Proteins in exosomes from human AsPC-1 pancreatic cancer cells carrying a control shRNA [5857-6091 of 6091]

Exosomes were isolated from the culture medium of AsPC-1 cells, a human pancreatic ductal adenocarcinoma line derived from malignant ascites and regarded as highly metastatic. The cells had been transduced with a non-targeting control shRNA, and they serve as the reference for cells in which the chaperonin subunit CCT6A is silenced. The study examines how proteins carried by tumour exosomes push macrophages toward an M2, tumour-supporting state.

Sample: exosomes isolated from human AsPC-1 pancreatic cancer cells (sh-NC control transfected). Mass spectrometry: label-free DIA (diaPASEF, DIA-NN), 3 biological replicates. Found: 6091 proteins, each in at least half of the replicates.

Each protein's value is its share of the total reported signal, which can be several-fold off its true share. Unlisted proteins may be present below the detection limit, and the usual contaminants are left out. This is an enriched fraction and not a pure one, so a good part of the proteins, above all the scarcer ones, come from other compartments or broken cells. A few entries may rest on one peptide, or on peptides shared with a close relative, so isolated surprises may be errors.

KLHL6: 5.5 ppm; DHX40: 5.5 ppm; RARRES1: 5.4 ppm, found in 2 of 3, usual location: membrane and secreted; TNFAIP6: 5.4 ppm, usual location: secreted; RFT1: 5.4 ppm, found in 2 of 3, usual location: endoplasmic reticulum; CXCR4: 5.4 ppm, usual location: cell membrane and cell junction; SMPDL3A: 5.4 ppm, usual location: secreted; SYNJ2BP: 5.4 ppm, found in 2 of 3, usual location: mitochondrion; DPH2: 5.4 ppm; JAG1: 5.3 ppm, usual location: membrane and cell membrane; MED29: 5.3 ppm, usual location: nucleus; CDIPT: 5.3 ppm, found in 2 of 3, usual location: endoplasmic reticulum and cell membrane.
RIMOC1: 5.3 ppm, usual location: cytoplasm and cytosol; TMEM248: 5.3 ppm, found in 2 of 3, usual location: membrane; ACVR2A: 5.3 ppm, found in 2 of 3, usual location: cell membrane; CHURC1: 5.3 ppm, found in 2 of 3; S100A14: 5.3 ppm, found in 2 of 3, usual location: cytoplasm; ADGRG6: 5.3 ppm, found in 2 of 3, usual location: cell membrane; KAT8: 5.3 ppm, found in 2 of 3, usual location: nucleus and chromosome; ESRRB: 5.3 ppm, usual location: nucleus and cytoplasm; POLE: 5.2 ppm, found in 2 of 3, usual location: nucleus; ORC1: 5.2 ppm, usual location: nucleus; TNK2: 5.2 ppm, found in 2 of 3, usual location: cell membrane and nucleus; ATE1: 5.2 ppm, found in 2 of 3.
YJU2: 5.2 ppm, found in 2 of 3, usual location: nucleus; KDM5A: 5.2 ppm, usual location: nucleus and nucleolus; SIRPB1: 5.2 ppm, usual location: cell membrane; DNMBP: 5.2 ppm, usual location: cytoplasm and Golgi; HMMR: 5.1 ppm, found in 2 of 3, usual location: cell surface and cytoplasm; MEN1: 5.1 ppm, found in 2 of 3, usual location: nucleus; MAP4K2: 5.1 ppm, usual location: cytoplasm and basolateral cell membrane; MRPL17: 5.1 ppm, found in 2 of 3, usual location: mitochondrion; LARP1B: 5.1 ppm; FBLIM1: 5 ppm, found in 2 of 3, usual location: cell junction and focal adhesion; SCAF11: 5 ppm, found in 2 of 3, usual location: nucleus; NUDT1: 5 ppm, found in 2 of 3, usual location: cytoplasm and cytosol.
APOBEC3F: 5 ppm, found in 2 of 3, usual location: cytoplasm and p-body; IFT20: 5 ppm, found in 2 of 3, usual location: Golgi and cytoplasm; MFN2: 5 ppm, found in 2 of 3, usual location: mitochondrion; PRDM10: 5 ppm, found in 2 of 3, usual location: nucleus; DHTKD1: 5 ppm, found in 2 of 3, usual location: mitochondrion; HYPK: 4.9 ppm, found in 2 of 3, usual location: nucleus and cytoplasm; NUDT18: 4.9 ppm, found in 2 of 3; DHX32: 4.9 ppm, found in 2 of 3, usual location: nucleus and mitochondrion; PHKA1: 4.9 ppm, found in 2 of 3, usual location: cell membrane; TRIM59: 4.9 ppm, found in 2 of 3, usual location: endoplasmic reticulum; MRPL2: 4.9 ppm, usual location: mitochondrion; FEM1B: 4.9 ppm, usual location: cytoplasm and nucleus.
MGAT4A: 4.9 ppm, found in 2 of 3, usual location: Golgi and secreted; UBC: 4.8 ppm; LPCAT4: 4.8 ppm, found in 2 of 3, usual location: endoplasmic reticulum; FADD: 4.8 ppm, found in 2 of 3, usual location: cytoplasm; MON1B: 4.8 ppm; HAUS2: 4.8 ppm, found in 2 of 3, usual location: cytoplasm and cytoskeleton; INPP5F: 4.8 ppm, found in 2 of 3, usual location: membrane and clathrin-coated pit; HIGD1A: 4.8 ppm, usual location: mitochondrion; PBX2: 4.8 ppm, found in 2 of 3, usual location: nucleus; KIF22: 4.8 ppm, found in 2 of 3, usual location: nucleus and cytoplasm; RBFOX2: 4.8 ppm, found in 2 of 3, usual location: nucleus and cytoplasm; ZMYM2: 4.8 ppm, found in 2 of 3, usual location: nucleus.
KIRREL1: 4.8 ppm, found in 2 of 3, usual location: cell membrane; URB1: 4.7 ppm, found in 2 of 3, usual location: nucleus and nucleolus; STX10: 4.7 ppm, found in 2 of 3, usual location: Golgi; CBLN2: 4.7 ppm, found in 2 of 3, usual location: secreted; GHDC: 4.7 ppm, found in 2 of 3, usual location: endoplasmic reticulum and nucleus; SMARCD1: 4.7 ppm, found in 2 of 3, usual location: nucleus; TBC1D2B: 4.7 ppm, found in 2 of 3, usual location: early endosome; STAU2: 4.6 ppm, usual location: cytoplasm and nucleus; DCAF12: 4.6 ppm, found in 2 of 3, usual location: cytoplasm and cytoskeleton; ALDH5A1: 4.6 ppm, usual location: mitochondrion; PAH: 4.6 ppm, found in 2 of 3; SPC25: 4.6 ppm, found in 2 of 3, usual location: nucleus and chromosome.
SLC33A1: 4.6 ppm, found in 2 of 3, usual location: endoplasmic reticulum; ULBP3: 4.6 ppm, found in 2 of 3, usual location: cell membrane; DHX34: 4.6 ppm; NAAA: 4.6 ppm, found in 2 of 3, usual location: lysosome and membrane; SMPD1: 4.6 ppm, found in 2 of 3, usual location: lysosome and lipid droplet; C6orf120: 4.6 ppm, usual location: secreted; MRPL30: 4.6 ppm, found in 2 of 3, usual location: mitochondrion; PHC2: 4.5 ppm, found in 2 of 3, usual location: nucleus; AKAP13: 4.5 ppm, found in 2 of 3, usual location: cytoplasm and cytosol; LDB2: 4.5 ppm, found in 2 of 3, usual location: nucleus; PDZD8: 4.5 ppm, found in 2 of 3, usual location: endoplasmic reticulum; CILP: 4.5 ppm, found in 2 of 3, usual location: secreted and extracellular space.
ARL14EP: 4.5 ppm, usual location: cytoplasm; DHRS3: 4.5 ppm, found in 2 of 3, usual location: membrane; NLRX1: 4.5 ppm, found in 2 of 3, usual location: mitochondrion; AMBRA1: 4.4 ppm, found in 2 of 3, usual location: endoplasmic reticulum and cytoplasm; GEMIN6: 4.4 ppm, usual location: nucleus and nucleoplasm; SHPK: 4.4 ppm, found in 2 of 3, usual location: cytoplasm; GTF2H1: 4.4 ppm, found in 2 of 3, usual location: nucleus; MERTK: 4.4 ppm, found in 2 of 3, usual location: cell membrane; PLEKHA5: 4.4 ppm, found in 2 of 3, usual location: cytoplasm; TACO1: 4.4 ppm, found in 2 of 3, usual location: mitochondrion; PIAS1: 4.4 ppm, found in 2 of 3, usual location: nucleus and pml body; RNF14: 4.3 ppm, found in 2 of 3, usual location: cytoplasm and nucleus.
IRAG2: 4.3 ppm, usual location: cytoplasm and endoplasmic reticulum; FBXL18: 4.3 ppm, found in 2 of 3; DCLK1: 4.3 ppm; SMARCAL1: 4.3 ppm, usual location: nucleus; ARB2A: 4.3 ppm, found in 2 of 3, usual location: nucleus and cytoplasm; BACH1: 4.3 ppm, usual location: nucleus; MTMR10: 4.3 ppm, found in 2 of 3; TSPAN31: 4.3 ppm, found in 2 of 3, usual location: membrane; RNF34: 4.2 ppm, found in 2 of 3, usual location: cell membrane and endomembrane system; TBC1D14: 4.2 ppm, found in 2 of 3, usual location: Golgi; MTRR: 4.2 ppm, found in 2 of 3, usual location: cytoplasm; MRPS21: 4.2 ppm, found in 2 of 3, usual location: mitochondrion.
LITAF: 4.2 ppm, found in 2 of 3, usual location: cytoplasm and nucleus; INO80B: 4.2 ppm, found in 2 of 3, usual location: nucleus and nucleolus; TNKS1BP1: 4.2 ppm, found in 2 of 3, usual location: nucleus and cytoplasm; UBXN4: 4.1 ppm, found in 2 of 3, usual location: endoplasmic reticulum and nucleus; RALGAPA1: 4.1 ppm, found in 2 of 3, usual location: cytoplasm and nucleus; MIF4GD: 4.1 ppm, found in 2 of 3, usual location: cytoplasm and nucleus; CDA: 4.1 ppm, found in 2 of 3; LONP2: 4.1 ppm, found in 2 of 3, usual location: peroxisome; HACE1: 4 ppm, usual location: Golgi and cytoplasm; GATC: 4 ppm, found in 2 of 3, usual location: mitochondrion; WWOX: 4 ppm, found in 2 of 3, usual location: cytoplasm and nucleus; USP28: 4 ppm, found in 2 of 3, usual location: nucleus and nucleoplasm.
FER: 4 ppm, found in 2 of 3, usual location: cytoplasm and cytoskeleton; TIMM17B: 4 ppm, found in 2 of 3, usual location: mitochondrion; TRPM7: 4 ppm, found in 2 of 3, usual location: cell membrane and cytoplasmic vesicle membrane; ZNF281: 4 ppm, found in 2 of 3, usual location: nucleus; SASH1: 3.9 ppm, found in 2 of 3, usual location: cytoplasm; ELP5: 3.9 ppm, found in 2 of 3, usual location: nucleus and cytoplasm; PPIP5K1: 3.9 ppm, usual location: cytoplasm and cytosol; FNIP1: 3.9 ppm, found in 2 of 3, usual location: lysosome and cytoplasm; GOLGA4: 3.8 ppm, found in 2 of 3, usual location: cytoplasm and Golgi; ARL2BP: 3.8 ppm, found in 2 of 3, usual location: cytoplasm and mitochondrion; ANTXR1: 3.7 ppm, found in 2 of 3, usual location: cell membrane and cell projection; ITPRIP: 3.7 ppm, usual location: cell membrane and nucleus.
USP6NL: 3.7 ppm, usual location: Golgi and cytoplasmic vesicle; STK11IP: 3.7 ppm, usual location: cytoplasm; ACE2: 3.7 ppm, found in 2 of 3, usual location: secreted and cell membrane; RHOQ: 3.7 ppm, found in 2 of 3, usual location: cytoplasm and cell membrane; ULK1: 3.7 ppm, usual location: cytoplasm and cytosol; RASSF4: 3.6 ppm; DOP1A: 3.6 ppm, usual location: Golgi; CCNB1: 3.6 ppm, usual location: cytoplasm and nucleus; PARD3: 3.6 ppm, found in 2 of 3, usual location: cytoplasm and endomembrane system; NUCKS1: 3.6 ppm, usual location: nucleus and chromosome; CYB561D2: 3.6 ppm, usual location: endoplasmic reticulum and cytoplasmic vesicle membrane; FOLR2: 3.6 ppm, usual location: cell membrane and secreted.
CNST: 3.6 ppm, usual location: cell membrane and Golgi; CDS2: 3.6 ppm, found in 2 of 3, usual location: endoplasmic reticulum; MAVS: 3.5 ppm, found in 2 of 3, usual location: mitochondrion and peroxisome; SIRT7: 3.5 ppm, found in 2 of 3, usual location: nucleus and nucleolus; KDM1B: 3.5 ppm, found in 2 of 3, usual location: nucleus and chromosome; RIOK3: 3.5 ppm, found in 2 of 3, usual location: cytoplasm; FAS: 3.5 ppm, found in 2 of 3, usual location: cell membrane and membrane raft; RGS3: 3.4 ppm, found in 2 of 3, usual location: cytoplasm and nucleus; NDUFC2: 3.4 ppm, found in 2 of 3, usual location: mitochondrion; TLE1: 3.4 ppm, found in 2 of 3, usual location: nucleus; ADAM15: 3.4 ppm, usual location: endomembrane system and cell junction; RFXANK: 3.4 ppm, found in 2 of 3, usual location: cytoplasm and nucleus.
AP5Z1: 3.4 ppm, found in 2 of 3, usual location: cytoplasm and nucleus; B4GALT7: 3.4 ppm, found in 2 of 3, usual location: Golgi; CTTNBP2NL: 3.4 ppm, found in 2 of 3, usual location: cell projection and lamellipodium; DGKQ: 3.3 ppm, usual location: cytoplasm and cytosol; NT5C3B: 3.3 ppm, found in 2 of 3, usual location: cytoplasm; NMB: 3.3 ppm, found in 2 of 3, usual location: secreted and cell projection; OGFOD3: 3.3 ppm, found in 2 of 3, usual location: membrane; PUDP: 3.3 ppm, found in 2 of 3; PSG4: 3.3 ppm, found in 2 of 3, usual location: secreted; C7orf25: 3.2 ppm; RAB2B: 3.2 ppm, found in 2 of 3, usual location: cell membrane and endoplasmic reticulum; SLC36A4: 3.2 ppm, found in 2 of 3, usual location: lysosome.
ARRDC3: 3.2 ppm, found in 2 of 3, usual location: cytoplasm and cell membrane; SARM1: 3.2 ppm, found in 2 of 3, usual location: cytoplasm and cell projection; ZNF76: 3.2 ppm, found in 2 of 3, usual location: nucleus; ENTPD5: 3.2 ppm, found in 2 of 3, usual location: endoplasmic reticulum and secreted; ORC3: 3.2 ppm, found in 2 of 3, usual location: nucleus and chromosome; USP32: 3.2 ppm, usual location: Golgi; DICER1: 3.2 ppm, found in 2 of 3, usual location: cytoplasm and perinuclear region; MMAA: 3.1 ppm, found in 2 of 3, usual location: mitochondrion and cytoplasm; USP40: 3.1 ppm, found in 2 of 3; RHOU: 3.1 ppm, found in 2 of 3, usual location: cell membrane and Golgi; TMEM94: 3.1 ppm, usual location: endoplasmic reticulum; GALNT6: 3 ppm, found in 2 of 3, usual location: Golgi.
GABARAP: 3 ppm, found in 2 of 3, usual location: cytoplasmic vesicle and autophagosome membrane; JMY: 3 ppm, found in 2 of 3, usual location: nucleus and cytoplasmic vesicle; SMC6: 3 ppm, usual location: nucleus and chromosome; GOLT1B: 3 ppm, found in 2 of 3, usual location: Golgi; SRD5A3: 3 ppm, found in 2 of 3, usual location: endoplasmic reticulum; FAM118B: 3 ppm, found in 2 of 3, usual location: nucleus and cajal body; DENND1A: 3 ppm, found in 2 of 3, usual location: cytoplasmic vesicle and clathrin-coated vesicle membrane; NBL1: 2.9 ppm, usual location: secreted; ANO10: 2.9 ppm, found in 2 of 3, usual location: cell membrane; OGFOD1: 2.9 ppm, found in 2 of 3, usual location: cytoplasm and nucleus; TOMM22: 2.8 ppm, found in 2 of 3, usual location: mitochondrion; PRKAG2: 2.8 ppm, found in 2 of 3.
SEPTIN4: 2.7 ppm, found in 2 of 3, usual location: cytoplasm and cell projection; LYRM2: 2.7 ppm, found in 2 of 3, usual location: mitochondrion; PCGF6: 2.7 ppm, usual location: nucleus; EPG5: 2.7 ppm, found in 2 of 3, usual location: cytoplasm and perinuclear region; LAGE3: 2.6 ppm, found in 2 of 3, usual location: cytoplasm and nucleus; BCAR1: 2.6 ppm, usual location: cell junction and focal adhesion; EXD2: 2.5 ppm, found in 2 of 3, usual location: mitochondrion and nucleus; PDCD2L: 2.5 ppm, found in 2 of 3; FANCD2: 2.5 ppm, usual location: nucleus; NTN1: 2.5 ppm, usual location: secreted and cytoplasm; NOL8: 2.4 ppm, usual location: nucleus and nucleolus; NDFIP2: 2.4 ppm, found in 2 of 3, usual location: endosome membrane and Golgi.
PELI2: 2.4 ppm, found in 2 of 3; ALG13: 2.4 ppm, found in 2 of 3, usual location: endoplasmic reticulum; RBM45: 2.3 ppm, found in 2 of 3, usual location: cytoplasm and nucleus; REEP3: 2.3 ppm, found in 2 of 3, usual location: endoplasmic reticulum; PFKFB3: 2.3 ppm, found in 2 of 3; MPV17: 2.3 ppm, found in 2 of 3, usual location: mitochondrion; SLC43A3: 2.3 ppm, usual location: basolateral cell membrane; RUNX1: 2.3 ppm, found in 2 of 3, usual location: nucleus; CLK3: 2.2 ppm, found in 2 of 3, usual location: nucleus and cytoplasm; TRADD: 2.2 ppm, found in 2 of 3, usual location: nucleus and cytoplasm; CXCL5: 2.1 ppm, found in 2 of 3, usual location: secreted; SLC39A7: 2 ppm, found in 2 of 3, usual location: endoplasmic reticulum and Golgi.
AKT1S1: 2 ppm, found in 2 of 3, usual location: cytoplasm and cytosol; PTPN14: 1.9 ppm, found in 2 of 3, usual location: cytoplasm and cytoskeleton; SLC25A35: 1.9 ppm, found in 2 of 3, usual location: mitochondrion; PRKD3: 1.9 ppm, found in 2 of 3, usual location: cytoplasm and membrane; SLIT2: 1.9 ppm, found in 2 of 3, usual location: secreted; WFDC2: 1.8 ppm, found in 2 of 3, usual location: secreted; MCRIP2: 1.8 ppm, found in 2 of 3, usual location: cytoplasm and stress granule; SEMA4A: 1.8 ppm, found in 2 of 3, usual location: cell membrane; BOD1L1: 1.8 ppm, found in 2 of 3, usual location: chromosome; DNAJC1: 1.8 ppm, found in 2 of 3, usual location: endoplasmic reticulum and nucleus; RCC1L: 1.6 ppm, found in 2 of 3, usual location: mitochondrion; ZFYVE1: 1.6 ppm, found in 2 of 3, usual location: Golgi and endoplasmic reticulum.
SYAP1: 1.4 ppm, found in 2 of 3, usual location: cytoplasm and perinuclear region; FANCA: 1.4 ppm, found in 2 of 3, usual location: nucleus and cytoplasm; DNPH1: 1.3 ppm, found in 2 of 3, usual location: cytoplasm and nucleus; SCAF1: 1.3 ppm, found in 2 of 3, usual location: nucleus; CYP4F2: 1.2 ppm, found in 2 of 3, usual location: microsome membrane and endoplasmic reticulum; PPOX: 1 ppm, found in 2 of 3, usual location: mitochondrion; GPC3: 0.69 ppm, found in 2 of 3, usual location: cell membrane.